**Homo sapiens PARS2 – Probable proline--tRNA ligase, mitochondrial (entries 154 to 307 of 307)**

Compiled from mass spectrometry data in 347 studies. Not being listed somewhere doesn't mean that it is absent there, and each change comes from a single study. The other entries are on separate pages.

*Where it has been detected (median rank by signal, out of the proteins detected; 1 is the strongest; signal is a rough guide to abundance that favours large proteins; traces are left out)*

  colorectal cancer organoids	rank 4100 of 6300 (2 studies, 4000 to 4100)
  HAP1 cells	rank 4500 of 7800 (4 studies, 4400 to 5800)
  NCI-H1568 cells	rank 4400 of 7200 (1 study)
  SH-SY5Y cells	rank 4900 of 8900 (6 studies, 4000 to 5800)
  MCF7 cells	rank 4400 of 7200 (9 studies, middle half 3800 to 4600)
  RC-K8 cells	rank 4600 of 7800 (1 study)
  DLD-1 cells	rank 5000 of 9300 (2 studies)
  kidney tubular epithelial cells	rank 5000 of 9200 (1 study)
  lentoid bodies	rank 4900 of 8700 (1 study)
  NALM-6 cells	rank 4700 of 8100 (1 study)
  liver metastasis	rank 4400 of 7000 (1 study)
  Hs 578T cells	rank 4000 of 5800 (1 study)
  jejunal enterocytes	rank 4100 of 6200 (1 study)
  H441 cells	rank 4600 of 7700 (2 studies, 3900 to 5300)
  induced pluripotent stem cells	rank 4700 of 7900 (8 studies, middle half 4200 to 5100)
  synovial fibroblasts	rank 4100 of 6000 (1 study)
  Huh7 cells (Homo sapiens with Severe acute respiratory syndrome coronavirus 2)	rank 4600 of 7600 (1 study)
  pericytes	rank 4300 of 6500 (1 study)
  OV231 cells	rank 4500 of 7200 (1 study)
  Ramos cells	rank 4400 of 6700 (2 studies, 4200 to 4600)
  cardiac organoids	rank 4300 of 6600 (1 study)
  EBC-1 cells	rank 4500 of 7100 (1 study)
  lung	rank 5300 of 9800 (2 studies, 3600 to 7100)
  SW480 cells	rank 4800 of 7900 (5 studies, 3300 to 5500)
  renal proximal tubular epithelial cells	rank 4700 of 7500 (1 study)
  A375 cells	rank 5000 of 8600 (2 studies, 5000 to 5100)
  SaOS-2 cells	rank 4600 of 7000 (1 study)
  urothelial cells (Homo sapiens with BK polyomavirus)	rank 4800 of 7500 (1 study)
  intestinal organoid monolayers (Homo sapiens with microbial community)	rank 4400 of 6300 (1 study)
  HEK293 cells	rank 4600 of 7100 (11 studies, middle half 4000 to 4900)
  MDA-MB-468 cells	rank 5200 of 8800 (2 studies, 4100 to 6200)
  midbrain organoids	rank 4400 of 6300 (1 study)
  urothelial cells	rank 4800 of 7500 (1 study)
  cancer cell lines	rank 4500 of 6600 (1 study)
  melanoma	rank 4800 of 7300 (1 study)
  renal proximal tubular epithelial cells (Homo sapiens with BK polyomavirus)	rank 4800 of 7500 (1 study)
  MCF7 and T47D cells	rank 4800 of 7400 (1 study)
  PANC-1 cells	rank 5200 of 8600 (1 study)
  cerebral organoids	rank 4600 of 6800 (4 studies, 2400 to 5400)
  MV4-11 cells	rank 4800 of 7400 (3 studies, 3800 to 5000)
  A549 cells (Homo sapiens with Influenza A virus)	rank 5300 of 8800 (2 studies, 5200 to 5400)
  MCF10A cells	rank 5100 of 8300 (2 studies, 5000 to 5300)
  U937 cells	rank 4800 of 7300 (1 study)
  HFFF-TERT fibroblasts (Homo sapiens with human cytomegalovirus)	rank 4800 of 7300 (1 study)
  pancreatic tumor	rank 5200 of 8200 (2 studies, 4300 to 6000)
  fibroblasts (Homo sapiens with Human betaherpesvirus 5)	rank 4700 of 6900 (1 study)
  synovial membrane	rank 4800 of 7000 (1 study)
  293T cells (Homo sapiens with Severe acute respiratory syndrome coronavirus 2)	rank 5000 of 7600 (1 study)
  HFFF-TERT fibroblasts (Homo sapiens with Human betaherpesvirus 5)	rank 5100 of 7800 (1 study)
  hESC-derived organoids	rank 4900 of 7200 (1 study)
  293T cells	rank 5000 of 7600 (1 study)
  OPM-2 cells	rank 5200 of 8100 (1 study)
  A-498 cells	rank 5000 of 7400 (1 study)
  A549 cells	rank 5200 of 8000 (5 studies, 2800 to 6100)
  skin organoid epidermis	rank 4900 of 7100 (1 study)
  endothelial colony forming cells	rank 5400 of 8300 (1 study)
  iPSC-derived retinal pigment epithelium	rank 5100 of 7600 (1 study)
  Caco-2 cells (Homo sapiens with Severe acute respiratory syndrome coronavirus 2)	rank 5100 of 7400 (1 study)
  cultured cancer cells	rank 5400 of 8300 (1 study)
  ARPE-19 cells	rank 5400 of 8300 (1 study)
  IMR-90 cells	rank 5200 of 7500 (1 study)
  HT-1080 cells	rank 5600 of 8500 (2 studies, 5400 to 5800)
  Jurkat cells	rank 5700 of 8800 (2 studies, 5200 to 6100)
  1321N1 cells	rank 6600 of 11000 (1 study)
  foreskin fibroblasts	rank 6100 of 9000 (1 study)
  head and neck squamous cell carcinoma tumor	rank 6400 of 9200 (1 study)

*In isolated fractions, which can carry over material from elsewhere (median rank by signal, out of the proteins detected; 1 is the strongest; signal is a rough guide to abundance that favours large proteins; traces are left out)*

  K562 cells, mitochondria	rank 430 of 3100 (1 study)
  HEK293 cells, mitochondria	rank 1200 of 4400 (2 studies, 500 to 2000)

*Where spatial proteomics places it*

  mitochondrion	U2OS cells, NCI-H2009 cells, Flp-In 293 cells, liver, HEK293 cells, SGBS adipocytes, iNeurons

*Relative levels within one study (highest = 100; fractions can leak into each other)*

  hepatocytes 100, Kupffer cells 38, hepatic stellate cells 16
  KYSE-270 cells 100, SU.86.86 cells 42, COR-L24 cells 32, TT cells 7
  LNCaP cells 100, RKO cells 41, K562 cells 18, MCF7 cells 11, down to A549 cells 1
  K562 cells 100, MOLM-16 cells 55, NOMO-1 cells 40
  fractions of MDA-MB-231 cells: motile vesicles 100, blebbisomes 45, large extracellular vesicles 28, small extracellular vesicles 9

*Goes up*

  riboflavin-deficient vs 1 µM riboflavin medium, 144 h, in human A375 melanoma cells: 1.6-fold (n=5)
  cortical organoids (IDMA medium) vs undifferentiated iPSCs, in 10-week cortical organoids differentiated from human induced pluripotent stem cells vs human induced pluripotent stem cells (UCLiOO017-A-1 line): 2.2-fold (n=3)
  cortical organoids (BrainPhys medium) vs undifferentiated iPSCs, in 10-week cortical organoids differentiated from human induced pluripotent stem cells vs human induced pluripotent stem cells (UCLiOO017-A-1 line): 4.2-fold (n=3)
  STM METTL3 inhibitor vs DMSO, in cultured human cells: 1.6-fold (n=4)
  rosiglitazone vs solvent control, in adipocytes differentiated in culture from stromal vascular fraction cells of human subcutaneous adipose tissue: 3.7-fold (n=7)
  STIL vs FOXJ1-negative epithelium, in laser-microdissected epithelial cells from human fallopian tube lesions and high-grade serous carcinoma: 1.6-fold (n=8)
  p53 signature vs FOXJ1-negative epithelium, in laser-microdissected epithelial cells from human fallopian tube lesions and high-grade serous carcinoma: 1.6-fold (n=5)
  invasive carcinoma vs FOXJ1-negative epithelium, in laser-microdissected epithelial cells from human fallopian tube lesions and high-grade serous carcinoma: 1.5-fold (n=6)
  hypoxia (1% O2, 1 week) vs normoxia (21% O2), in human HEK293 wild-type cells: 2-fold (n=3)
  narciclasine (24 h) vs DMSO, in human HMC3 microglial cells: 1.8-fold (n=3)
  Torin2 (24 h) vs DMSO, in human HMC3 microglial cells: 1.5-fold (n=3)
  PHD2 and GSTP1 double knockout vs control, in human HT29 colorectal cancer cells: 1.6-fold (n=3)
  Inflachromene (5 days) vs untreated, in proliferative early-passage human IMR90 lung fibroblasts: 2.3-fold (n=3)
  induced hepatocytes vs iPSCs, both control, in induced hepatocytes differentiated from human iPSCs in culture vs human induced pluripotent stem cells: 1.6-fold (n=5)
  day 4 vs day 0 of neuronal differentiation, in H9 human embryonic stem cells differentiating into induced neurons by NGN2 induction: 1.5-fold (n=2)
  day 6 vs day 0 of neuronal differentiation, in H9 human embryonic stem cells differentiating into induced neurons by NGN2 induction: 1.4-fold (n=2)
  day 8 vs day 0 of neuronal differentiation, in H9 human embryonic stem cells differentiating into induced neurons by NGN2 induction: 1.5-fold (n=2)
  day 10 vs day 0 of neuronal differentiation, in H9 human embryonic stem cells differentiating into induced neurons by NGN2 induction: 1.4-fold (n=2)
  day 7 of neuronal induction vs undifferentiated iPSCs, in human iPSC-derived cells carrying doxycycline-inducible NGN2, cultured feeder-free: 2.2-fold (n=3)
  day 14 of neuronal induction vs undifferentiated iPSCs, in human iPSC-derived cells carrying doxycycline-inducible NGN2, cultured feeder-free: 2.4-fold (n=3)
  iPSC 201B7 vs parental dermal fibroblasts, in human induced pluripotent stem cells 201B7 vs human dermal fibroblasts HDF1388 in culture: 1.6-fold (n=3)
  day 60 vs day 5 of maturation, wild type, in human iPSC-derived cardiomyocytes: 3.2-fold (n=3)
  day 17 of differentiation vs day 0, in human induced pluripotent stem cells differentiated into keratinocytes in culture: 1.8-fold (n=5)
  day 5 vs day 3 of doxycycline-induced NGN3 differentiation, in human NGN3-inducible iPSC-derived neurons (NGN3m line) differentiated in culture: 1.9-fold (n=3)
  day 7 of differentiation vs day 0 iPSCs, in human Ff-I01 iPSCs differentiated into hepatocyte-like cells in 2D culture: 1.4-fold (n=3)
  day 11 of differentiation vs day 0 iPSCs, in human Ff-I01 iPSCs differentiated into hepatocyte-like cells in 2D culture: 1.4-fold (n=3)
  day 13 of differentiation vs day 0 iPSCs, in human Ff-I01 iPSCs differentiated into hepatocyte-like cells in 2D culture: 2-fold (n=3)
  day 17 of differentiation vs day 0 iPSCs, in human Ff-I01 iPSCs differentiated into hepatocyte-like cells in 2D culture: 2.5-fold (n=2)
  day 21 of differentiation vs day 0 iPSCs, in human Ff-I01 iPSCs differentiated into hepatocyte-like cells in 2D culture: 1.7-fold (n=3)
  chronic BRAF-inhibitor resistant vs parental, both DMSO-treated, in human K029A melanoma cells: 1.4-fold (n=3)
  PMA vs untreated, in SNORD127-inactivated cells, in human K562 cells with SNORD127 gene inactivated: 1.5-fold (n=3)
  differentiation day 1 (24 h) vs proliferating myoblasts (day -1), in immortalized human KM155C25 skeletal muscle satellite cells: 1.5-fold (n=3)
  differentiation day 2 (48 h) vs proliferating myoblasts (day -1), in immortalized human KM155C25 skeletal muscle satellite cells: 1.5-fold (n=3)
  differentiation day 3 (72 h) vs proliferating myoblasts (day -1), in immortalized human KM155C25 skeletal muscle satellite cells: 1.5-fold (n=3)
  differentiation day 4 (96 h) vs proliferating myoblasts (day -1), in immortalized human KM155C25 skeletal muscle satellite cells: 1.5-fold (n=3)
  hepatocellular carcinoma vs intrahepatic cholangiocarcinoma on normal liver, in fresh-frozen tumour tissue from patients with liver or bile duct cancers: 4.9-fold (n=6)
  compound T (48 h) vs DMSO, in human LNCaP cells: 1.5-fold (n=3)
  palbociclib (7 days) vs DMSO, in serum-containing medium, in human MDA-MB-231 breast cancer cells: 1.6-fold (n=2)
  palbociclib (7 days) vs DMSO, serum-free medium for the last 24 h, in human MDA-MB-231 breast cancer cells: 1.6-fold (n=3)
  E14 (1 µM, 18 h) vs DMSO, in human MM.1S multiple myeloma cells: 1.6-fold (n=4)
  day 59 duct-like organoids vs day 13 pancreatic progenitors, in pancreatic cells differentiated in vitro from human embryonic stem cell line HUES8: 1.7-fold (n=3)
  500 nM brequinar (7 days) vs DMSO, in human PaTu-8902 pancreatic cancer cells: 1.6-fold (n=3)
  5 uM brequinar (7 days) vs DMSO, in human PaTu-8902 pancreatic cancer cells: 2.2-fold (n=3)
  5 uM brequinar (24 h) vs DMSO, in human PaTu-8988T pancreatic cancer cells: 1.5-fold (n=3)
  ZNF217 knockout vs wild type, in human RC-K8 lymphoma cell clones: 1.5-fold (n=4)
  day 8 vs day 0 of neuronal induction, 2D culture, in human ReNcell neural stem cells differentiated into neurons: 1.8-fold (n=2)
  day 18 vs day 0 of neuronal induction, 2D culture, in human ReNcell neural stem cells differentiated into neurons: 2.3-fold (n=2)
  day 3 vs day 0 of neuronal induction, 3D culture, in human ReNcell neural stem cells differentiated into neurons: 1.6-fold (n=2)
  day 8 vs day 0 of neuronal induction, 3D culture, in human ReNcell neural stem cells differentiated into neurons: 1.8-fold (n=2)
  day 18 vs day 0 of neuronal induction, 3D culture, in human ReNcell neural stem cells differentiated into neurons: 2.2-fold (n=2)
  differentiated vs undifferentiated, wild type, in human SH-SY5Y neuroblastoma cells: 7.1-fold (n=3)
  retinoic acid in 10% FBS for 6 days vs undifferentiated, in human SH-SY5Y neuroblastoma cells: 3.7-fold (n=3)
  retinoic acid then retinoic acid plus TPA in 10% FBS for 6 days vs undifferentiated, in human SH-SY5Y neuroblastoma cells: 3.4-fold (n=3)
  retinoic acid then retinoic acid plus TPA in 3% FBS for 6 days vs undifferentiated, in human SH-SY5Y neuroblastoma cells: 2.2-fold (n=3)
  differentiation for 10 days vs undifferentiated, wild type, in human SH-SY5Y neuroblastoma cells: 2.7-fold (n=3)
  MVA infection (12 h) vs mock-infected (12 h), in PMA-differentiated human THP-1 macrophages: 1.3-fold (n=2)
  PMA-differentiated M0 macrophages vs undifferentiated THP-1 monocytes, in PMA-differentiated human THP-1 macrophages vs human THP-1 cells: 2.8-fold (n=3)
  DON vs untreated, in human U937 promonocytic cells: 1.4-fold (n=3)
  DON plus prostratin vs untreated, in human U937 promonocytic cells: 1.4-fold (n=3)

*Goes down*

  gemcitabine (20 nM, 24 h) vs untreated, in human A375 melanoma cells: 1.6-fold (n=3)
  EBV infection (2 days) vs uninfected, in primary B cells isolated from human peripheral blood and cultured: 1.3-fold (n=3)
  hESC-macrophage engraftment vs no macrophages, day 3, in engineered cardiac microtissues from human embryonic stem cell-derived cardiomyocytes and fibroblasts: 2.2-fold (n=7)
  BRG1 knockout after 8 months vs early time point, in human HCT116 colorectal cancer cells: 1.4-fold (n=2)
  HA-tagged Orf9b expression vs mock, in TOM70 knockdown cells, in human HEK293 cells grown on galactose medium: quantified only in KD mock (n=4)
  lesional psoriasis skin vs healthy control skin, in laser-microdissected inner epidermis (excluding stratum corneum) of human skin biopsies: 1.6-fold (n=8)
  Crohn's disease vs healthy control, in intestinal biopsies (ileum or colon) from newly diagnosed, treatment-naive patients and healthy controls: 1.9-fold (n=67)
  passage 0 vs day 17 of differentiation, in human induced pluripotent stem cells differentiated into keratinocytes in culture: 1.6-fold (n=5)
  hepatocellular carcinoma tumor vs matched adjacent non-tumor tissue, in liver tissue of hepatocellular carcinoma patients: 2.5-fold (n=8)
  lymphocyte-rich hepatocellular carcinoma vs adjacent normal tissue, in formalin-fixed paraffin-embedded liver tissue from patients with hepatocellular carcinoma: 3.1-fold (n=13)
  48 h after enzymatic dissociation vs undissociated monolayer, in human induced pluripotent stem cell-derived retinal pigment epithelium monolayers: 1.4-fold (n=3)

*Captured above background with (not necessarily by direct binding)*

  HA-EDEM2 pull-down vs empty vector pull-down, in anti-HA pull-downs from human A375 melanoma cells: 11-fold (n=3)
  SH-SZT2 pull-down (starved) vs SH-GFP pull-down, in anti-Strep pull-downs from human HEK293 Flp-In T-REx cells inducibly expressing SH-tagged bait: quantified only in SZT2 starved (n=6)
  GlcNAz labeling vs no GlcNAz, in GlcNAz click-chemistry pull-downs from human HEK293T cells: 5.3-fold (n=3)
  single-stranded DNA oligomer 035 pull-down vs beads only, in lysates of interferon-treated, differentiated HBV-replicating HepG2H1.3 cells, pulled down with streptavidin beads: 5.1-fold (n=4)
  GFP-VPS4a pull-down vs GFP control pull-down, in anti-GFP pull-downs from human U2OS cells: quantified only in VPS4a bait (n=3)

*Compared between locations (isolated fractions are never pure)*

  membrane/organelle fraction vs cytosol, resting cells, in Homo sapiens CD4+ T cells: 4.6-fold higher (n=3)
  hepatic stellate cells vs hepatocytes, in Homo sapiens: 6-fold lower (n=3)
  HUVECs vs iPSCs, in Homo sapiens: 2.7-fold lower (n=3)
  liver sinusoidal endothelial cells vs hepatocytes, in Homo sapiens: quantified only in Hepatocytes (n=3)
  MoVes vs small EVs, in extracellular vesicles from human MDA-MB-231 breast cancer cells: 11-fold higher (n=3)